## Streptomyces coelicolor SCO4764 (Dehydrogenase)

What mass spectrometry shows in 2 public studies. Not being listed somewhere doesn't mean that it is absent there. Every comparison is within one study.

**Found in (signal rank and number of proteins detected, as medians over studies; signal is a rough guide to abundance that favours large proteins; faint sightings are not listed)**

  cultured cells  #1200 of 2100 (2 studies)

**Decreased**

  strain 2H1A vs wild type [Streptomyces coelicolor colonies grown on SFM agar]: 1.6× (n=3)
  strain 8H1B vs wild type [Streptomyces coelicolor colonies grown on SFM agar]: 1.6× (n=3)
  strain 9H1B vs wild type [Streptomyces coelicolor colonies grown on SFM agar]: 1.5× (n=3)